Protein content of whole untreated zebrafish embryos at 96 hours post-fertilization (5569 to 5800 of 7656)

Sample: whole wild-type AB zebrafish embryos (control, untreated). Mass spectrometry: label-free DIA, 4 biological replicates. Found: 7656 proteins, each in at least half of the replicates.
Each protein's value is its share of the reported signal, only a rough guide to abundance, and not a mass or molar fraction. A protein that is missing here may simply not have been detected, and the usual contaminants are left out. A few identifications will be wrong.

symbol	accession	description	abundance (ppm)
wu:fj43e12	A9JRF1	RUN and FYVE domain-containing protein 2 isoform 1	8.8
si:dkey-110c1.3	Q1LYG5	Eukaryotic translation elongation factor 2a, tandem duplicate 1	8.8
fb71a04	E9QEQ1	Apolipoprotein C-II	8.8
zgc:112303	Q4KMD4	Thioredoxin-related transmembrane protein 4 precursor	8.8
rbm7	Q6P0F4	RNA-binding protein 7	8.8
im:6901724	E9QEZ5	Large ribosomal subunit protein bL34m	8.8
wu:fi37e09	A0A8M1RI06	Uncharacterized protein wu:fi37e09 isoform X1	8.7
git2a	A0A8M2BCD7	ARF GTPase-activating protein GIT2 isoform X1	8.7
im:7151147	A0A8M3ASM3	Engulfment and cell motility 1 (ced-12 homolog, C. elegans)	8.7
zgc:171534	A8KB42	Uncharacterized protein LOC100141330	8.7
rab38	A0A8M9PIV6	Ras-related protein Rab	8.7
ipo8	A5WW24	Importin-8	8.7
crebbpb	A0A8M3AQU5	histone acetyltransferase	8.7
cdk9	Q7SXE8	Cyclin-dependent kinase 9	8.7
prkcb1l	Q7T2C5	Protein kinase C	8.7
naprt	Q6P3H4	Nicotinate phosphoribosyltransferase	8.7
si:dkey-264m17.1	A5WVS1	Transmembrane protein 232	8.7
Bag6	A3KPW9	Large proline-rich protein BAG6	8.7
med18	Q7T3H7	Mediator of RNA polymerase II transcription subunit 18	8.7
gorasp1a	A0A8M2BIG8	Golgi reassembly-stacking protein 1 isoform X1	8.7
zgc:153363	Q08C95	WD repeat domain 74	8.7
mef2D	Q98870	Myocyte enhancer factor 2D MEF2D	8.7
zgc:101584	F1Q5G5	Alpha-galactosidase	8.7
zgc:110028	Q4VBU1	Crystallin, gamma MX,-like 1	8.7
parva	Q6DRM4	Actopaxin	8.7
si:ch211-284e20.6	Q1MT18	REST corepressor 3	8.7
elp1	A0A0R4IJ07	Elongator complex protein 1	8.7
anapc1	A0A2R8QA59	Anaphase-promoting complex subunit 1	8.7
murr1	B8A6D0	COMM domain-containing protein 1	8.6
hmbs	A0A0R4IQ55	hydroxymethylbilane synthase	8.6
txndc	F1Q6B4	Thioredoxin-related transmembrane protein 1	8.6
zgc:165467	A0A286Y9Q5	C-Jun-amino-terminal kinase-interacting protein 4	8.6
zgc:55492	Q7ZVY8	DnaJ homolog subfamily B member 1	8.6
lactb2	Q6NYF0	Endoribonuclease LACTB2	8.6
exoc5	B0BLY0	Exocyst complex component 5	8.6
dph2	A4QN59	2-(3-amino-3-carboxypropyl)histidine synthase subunit 2	8.6
zgc:56288	Q7ZV10	Programmed cell death protein 2-like	8.6
zgc:162985	E7EY20	Integrin-linked kinase-associated serine/threonine phosphatase	8.6
zgc:123339	F1QDM9	Apolipoprotein D	8.6
aak1b	A0A8M3B6K5	AP2-associated kinase 1b	8.6
trappc6b	F1QMV3	Trafficking protein particle complex subunit 6b	8.6
med17	Q08BY1	Mediator of RNA polymerase II transcription subunit 17	8.6
entpd3	A0A8M2B467	Ectonucleoside triphosphate diphosphohydrolase 3 isoform X1	8.6
med12	Q2QCI8	Mediator of RNA polymerase II transcription subunit 12	8.6
yif1b	Q5U3G6	Protein YIF1B	8.6
LOC101885270	A0A8M2BHM0	F-BAR and double SH3 domains protein 2-like	8.6
fi72h12	B0JZN3	Exonuclease 3'-5' domain-containing protein 2	8.6
trappc11	Q1RLX4	Trafficking protein particle complex subunit 11	8.6
gstm.2	A8KBR8	glutathione transferase	8.6
dnaaf10	Q561Y0	Dynein axonemal assembly factor 10	8.6
zgc:153328	F1R044	39S ribosomal protein L32, mitochondrial	8.6
zgc:86716	Q6IQL2	Calcium-binding protein 39	8.6
fj61b08	F1R4X0	INO80 complex subunit C	8.6
si:dkey-23p11.2	E7F4L4	WASH complex subunit 4	8.6
arsb	A0A8M9PII1	Arylsulfatase B	8.6
fb60b03	Q32LR6	Ribosome biogenesis protein NOP53	8.6
lamp5	A8WFR0	Lysosome-associated membrane glycoprotein 5	8.5
dennd4c	A0A8M2BE44	DENN domain-containing protein 4C isoform X1	8.5
znf385a	A0A8M3AN31	Zinc finger protein 385A isoform X1	8.5
arhgef12b	A0A8M3ASS4	Rho guanine nucleotide exchange factor 12 isoform X1	8.5
zc4h2	Q7T3I0	Zinc finger C4H2 domain-containing protein	8.5
jagn1a	Q5XJX0	Protein jagunal homolog 1-A	8.5
fe50h06	X1WG21	Ubiquitin carboxyl-terminal hydrolase	8.5
ptp23a	F1Q653	Protein tyrosine phosphatase, non-receptor type 23, a	8.5
dyrk1a	A0A8M2B533	dual-specificity kinase	8.5
rnf170	Q7SZN2	E3 ubiquitin-protein ligase RNF170	8.5
agap1	A0A8M3B0C5	Arf-GAP with GTPase, ANK repeat and PH domain-containing protein 1 isoform X1	8.5
gnas	A0A8M1PZ01	Guanine nucleotide-binding protein G(S) subunit alpha isoform X1	8.5
fi23e01	F1R2R7	Cryptochrome circadian clock 4 isoform X1	8.5
bcr	F1Q9E9	BCR activator of RhoGEF and GTPase	8.5
nudt1	Q7ZWC3	Oxidized purine nucleoside triphosphate hydrolase	8.5
zgc:77838	A0A8M2B7W2	Protein ARK2N isoform X1	8.5
med23	Q5RIW8	Mediator of RNA polymerase II transcription subunit 23	8.5
ints7	Q8JGR7	Integrator complex subunit 7	8.5
LOC100536673	E7FDN9	Alpha-1,6-mannosyl-glycoprotein 2-beta-N-acetylglucosaminyltransferase	8.5
iqsec1a	A0A8M6YVG6	IQ motif and SEC7 domain-containing protein 1-like	8.5
si:dkey-228b2.5	E7F1U0	Myogenesis-regulating glycosidase (putative)	8.5
gramd4b	A0A8M2BA25	GRAM domain-containing protein 4 isoform X1	8.5
pdap1	Q7ZV53	28 kDa heat- and acid-stable phosphoprotein	8.5
pex16	Q4QRH7	Peroxisomal membrane protein PEX16	8.5
im:6909319	Q7T3B5	sphingolipid 4-desaturase	8.5
ulk3	A4IG43	Serine/threonine-protein kinase ULK3	8.5
anks1b	A5PMU4	Ankyrin repeat and sterile alpha motif domain-containing protein 1B	8.5
si:dkeyp-109h9.2	Q1LVA8	Acyl-CoA synthetase long chain family member 3a	8.5
fam120c	E9QJ40	Constitutive coactivator of PPAR-gamma-like protein 2	8.5
mafgb	A0A8M2BGQ2	V-maf avian musculoaponeurotic fibrosarcoma oncogene homolog Gb isoform X1	8.5
clstn1	F1R520	Calsyntenin-1	8.5
sh3kbp1	A0A8M1RMS5	SH3 domain-containing kinase-binding protein 1 isoform X1	8.4
opa3	Q1L9A2	Optic atrophy 3 protein homolog	8.4
zgc:110717	Q561W8	Exosome complex component RRP42	8.4
fc35a10	F8W2H3	SRY-box containing protein 6	8.4
zgc:65997	Q6PHI2	Uncharacterized protein LOC794398	8.4
Prorsd1	Q6PFS2	Prolyl-tRNA synthetase associated domain-containing protein 1	8.4
phf12a	E7EXI6	PHD finger protein 12	8.4
atp23	A4IGF3	Mitochondrial inner membrane protease ATP23 homolog	8.4
nudt12	Q567I5	NAD-capped RNA hydrolase NUDT12	8.4
synpo2lb	U3JAM7	Synaptopodin 2-like b	8.4
zgc:101838	Q5U3P1	Tetratricopeptide repeat protein 1	8.4
im:6893748	A3KP55	ATP synthase mitochondrial F1 complex assembly factor 2	8.4
im:7138144	E7EZD1	Lipopolysaccharide-responsive and beige-like anchor protein isoform X1	8.4
LOC110439405	A0A8M9Q6L9	ribonuclease H	8.4
soga3b	A0A8M2B9B5	Protein SOGA3 isoform X1	8.4
gle1	Q6DRB1	mRNA export factor GLE1	8.4
zgc:113828	Q4V9D6	Thyroxine-binding globulin	8.4
cb965	A0A0R4IWH7	APC regulator of WNT-signaling pathway	8.4
zgc:123262	Q32PS1	Acyl-CoA thioesterase 9, tandem duplicate 2	8.4
rcv2b	Q1LUD3	Recoverin 3	8.4
wu:fa20g10	Q803I9	Nuclear VCP-like	8.4
zgc:66282	Q7SX94	Prefoldin subunit 6	8.4
zgc:103774	Q66I52	NADH dehydrogenase [ubiquinone] iron-sulfur protein 6, mitochondrial	8.3
bcl2l	Q90Z98	BCL2-like 1	8.3
zgc:194580	B3DIU9	Gamma-tubulin complex component	8.3
si:dkey-191m6.4	E7F065	Rho GTPase-activating protein 22-like	8.3
wu:fj43a10	Q6DG78	Rdh12 protein	8.3
si:ch211-195h23.3	A0A8M9Q4E9	Caspase recruitment domain-containing protein 8 isoform X1	8.3
MGC162584	A5D6T0	Vacuolar protein sorting-associated protein 16 homolog	8.3
ncoa2	Q98TW1	Nuclear receptor coactivator 2	8.3
C3-3	F1QX13	Complement C3a, tandem duplicate 3	8.3
cdk12	F1R6Y1	Cyclin-dependent kinase 12	8.3
mbtd1	A0A8M2BGV5	MBT domain-containing protein 1 isoform X2	8.3
gpr37l1b	F1R116	G protein-coupled receptor 37-like 1b	8.3
tet2	E7F958	Methylcytosine dioxygenase TET	8.3
cyb5r2	Q0P487	NADH-cytochrome b5 reductase 2	8.3
LOC561423	A0A8M9Q5K0	Cingulin-like isoform X1	8.3
cnpy3	A3KNS2	Protein canopy homolog 3	8.3
wu:fc19g05	Q7SXW8	Acetylserotonin O-methyltransferase-like	8.3
hhla2a.1	A0A8M2BJW7	Uncharacterized protein isoform X1	8.3
prkcd	Q7ZUC5	Protein kinase C delta type	8.3
zgc:123264	Q32PS0	Cell division cycle 16 homolog (S. cerevisiae)	8.3
caspa	Q9I9L7	Caspase a	8.3
zgc:110701	Q567W7	Ectonucleoside triphosphate diphosphohydrolase 6	8.3
wu:fd20e06	Q6IQP2	Syntaxin-binding protein 6	8.3
dsg2l	A0A8M2BIB6	Desmoglein-2-like protein	8.3
stx5al	A0A8M1PD64	Syntaxin-5	8.3
id:ibd1121	F6P346	E3 ubiquitin-protein ligase	8.3
zgc:112155	Q567C7	Peroxisomal trans-2-enoyl-CoA reductase	8.3
ndrg4	A0A8M2BA44	Protein NDRG4 isoform X1	8.3
wu:fj09f02	F1Q6B2	aminoacyl-tRNA hydrolase	8.3
rxrba	Q7SYN5	Retinoic acid receptor RXR-beta-A	8.3
zzef1	A0A8M9P8V5	Zinc finger ZZ-type and EF-hand domain-containing protein 1 isoform X1	8.3
creld1	A0A8M3AVN2	Cysteine-rich with EGF-like domain protein 1	8.3
sept4b	A0A8M9QPP7	Septin-4 isoform X1	8.3
im:7136893	A0A0R4ID82	VPS33A core subunit of CORVET and HOPS complexes	8.3
chchd6b	A0A8M2BFY9	MICOS complex subunit MIC25 isoform X1	8.3
fbln7	E7FFU9	Fibulin 7	8.2
zgc:158376	A6H8I1	Uncharacterized protein LOC100101643	8.2
mrps17	Q503X4	28S ribosomal protein S17, mitochondrial	8.2
fam101a	Q8QHA4	Family with sequence similarity 101, member A	8.2
zgc:162999	A4IGG5	Poly(RC)-binding protein 3	8.2
rhot2	Q32LU1	Mitochondrial Rho GTPase 2	8.2
si:dkey-238o13.4	A5WVN8	Si:dkey-238o13.4	8.2
si:ch73-18k18.1	A0A0H3UK16	Transforming growth factor beta receptor III	8.2
ppdpfb	Q6PBI2	Pancreatic progenitor cell differentiation and proliferation factor B	8.2
si:ch211-255d18.4	Q5RGB5	Ras-related protein Rab-3	8.2
zgc:77058	Q6NXA8	UPF0461 protein C5orf24 homolog	8.2
gnb5b	Q6PBY0	Guanine nucleotide-binding protein subunit beta-5b	8.2
fbxw11b	A0A2R8RWN9	F-box and WD repeat domain-containing 11-B	8.2
ascc3	E7F8F4	Activating signal cointegrator 1 complex subunit 3	8.2
wu:fb40d12	Q561W9	Peroxisomal biogenesis factor 19	8.2
fcho2	Q502I9	F-BAR domain only protein 2	8.2
si:dkey-87i10.2	A3KP93	Hint2 protein	8.2
rb1cc1	E7FFM2	RB1-inducible coiled-coil 1	8.2
gemin6	A0A8M1RNP7	Gem-associated protein 6	8.2
slc30a1a	A0A8M2B789	Zinc transporter 1 isoform X1	8.2
kera	Q5RI43	Keratocan	8.2
zgc:92818	Q6DGQ4	UPF0547 protein C16orf87 homolog	8.2
LOC100331704	A0A8M3AIZ5	Collagen alpha-1(XIV) chain isoform X1	8.2
clic5	Q6NXB5	Chloride intracellular channel protein	8.2
wu:fi06b05	Q6PCQ9	Uncharacterized protein LOC327401	8.2
ppp1r3f	A0A0R4IXC4	Si:ch211-167b20.8	8.2
gjc1	Q92052	Gap junction gamma-1 protein	8.2
pcdh9	A0A8M3B339	Protocadherin-9 isoform X1	8.2
glrx5	Q6PBM1	Glutaredoxin-related protein 5, mitochondrial	8.2
zgc:92707	F1Q6Z3	Mitochondrial pyruvate carrier	8.1
eif4e3	Q66HY7	Eukaryotic translation initiation factor 4E type 3	8.1
zgc:153860	Q08BF2	Solute carrier family 27 (Fatty acid transporter), member 1	8.1
tenm3	Q9W7R4	Teneurin-3	8.1
zgc:64071	Q7T2C1	Cullin-4A	8.1
vps51	Q155U0	Vacuolar protein sorting-associated protein 51 homolog	8.1
tmprss4a	A0A8M2B4C3	Transmembrane protease, serine 4a isoform X1	8.1
myo1ea	E7FDV0	Myosin IEa	8.1
efr3ba	A0A8M9PPK9	Protein EFR3 homolog B isoform X1	8.1
LOC561377	A0A8M2B3E3	Zinc finger protein 135-like	8.1
ate1	A0A8M9QKC3	Arginyl-tRNA--protein transferase 1	8.1
zgc:110682	Q503D7	RNA binding motif protein 14	8.1
pax7	O57418	Paired box 7 isoform PAX7C	8.1
im:6893415	X1WHQ5	39S ribosomal protein L12, mitochondrial isoform X1	8.1
znf740a	A0A8M9QLS0	Gastrula zinc finger protein XlCGF46.1 isoform X1	8.1
ephb2a	A2CEJ3	receptor protein-tyrosine kinase	8.1
gas7	K4KDS6	Growth arrest-specific 7	8.1
mgrn1	Q7ZUL9	Probable E3 ubiquitin-protein ligase MGRN1	8.1
phospho1	Q6DBV4	Probable phosphatase phospho1	8.1
zgc:113637	Q5BLI7	Solute carrier family 35 member G2b	8.1
mrpl57	Q6PBR7	Large ribosomal subunit protein mL63	8.1
gatad1	Q1L8G7	GATA zinc finger domain-containing protein 1	8.1
camsap2a	A0A8M3B5I3	Calmodulin-regulated spectrin-associated protein 2 isoform X1	8.1
map6a	E7F624	Microtubule-associated protein 6 isoform X1	8.1
kif4	Q6P9P4	Kinesin family member 4	8
si:dkey-245f7.1	B0S7J7	Nuclear receptor-interacting protein 2	8
zgc:103495	Q66I86	Large ribosomal subunit protein mL40	8
zgc:92083	F1RAK0	Long-chain-fatty-acid--CoA ligase	8
kbtbd8	Q08CL3	Kelch repeat and BTB domain-containing protein 8	8
cnmd	P58239	Leukocyte cell-derived chemotaxin 1	8
aktip	Q7ZYX1	AKT-interacting protein	8
atat1	Q6PH17	Alpha-tubulin N-acetyltransferase 1	8
gnb3l	Q6DH55	Guanine nucleotide binding protein (G protein), beta polypeptide 3, like	8
abcb8	Q56A55	Mitochondrial potassium channel ATP-binding subunit	8
ugt5f1	F1QKG3	UDP glucuronosyltransferase 5 family, polypeptide F1	8
nol4lb	A0A8M3AMS1	Nucleolar protein 4-like isoform X1	8
tradd	Q9I9N5	Tumor necrosis factor receptor type 1-associated DEATH domain protein	8
rps6ka5	E7FE05	Ribosomal protein S6 kinase	8
fi34d11	A0A8M2B6D3	Ash1 (absent, small, or homeotic)-like (Drosophila)	8
cdk8	Q8JH47	Cyclin-dependent kinase 8	8
asxl1	A0A8M9PE54	Polycomb group protein ASXL1 isoform X1	8
si:dkey-189p24.5	A2BGN0	Cob(I)yrinic acid a,c-diamide adenosyltransferase, mitochondrial	8
tmem201	A4IG66	Transmembrane protein 201	8
zgc:123028	Q5NIW0	Matrilin-3 precursor	8
zgc:91887	Q66JN5	Paraoxonase	8
myh11b	A0A8M6Z539	Myosin-11	8
fb05f09	A0A8M6Z9I5	Geranylgeranyl diphosphate synthase 1	8
ccdc101	F1QQW7	SAGA complex-associated factor 29	8
csnk1g2a	A0A8M2BIW9	non-specific serine/threonine protein kinase	8
LOC798868	A0A8M9P7E4	Cytoplasmic dynein 1 intermediate chain 1-like	8
ppp1r1b	E7F7T1	Protein phosphatase 1, regulatory (Inhibitor) subunit 1B isoform 1	8
scn8ab	A0A8M2BDE6	Sodium channel protein	8
atpaf1	Q1L987	ATP synthase mitochondrial F1 complex assembly factor 1	8
COL5A3a	D6MUD6	Collagen alpha-3(V) chain precursor	8
si:busm1-112p11.1	Q6ZM08	Novel protein similar to human KIAA1281 and KIAA0295 proteins	8
maft	Q7T3H0	Transcription factor MafF	7.9
ddx55	Q8JHJ2	ATP-dependent RNA helicase DDX55	7.9
CHUNP6886	Q8JHG8	DNA polymerase epsilon subunit	7.9
smarcd3b	A0A8M9Q1P6	SWI/SNF-related matrix-associated actin-dependent regulator of chromatin subfamily D member 3 isoform X1	7.9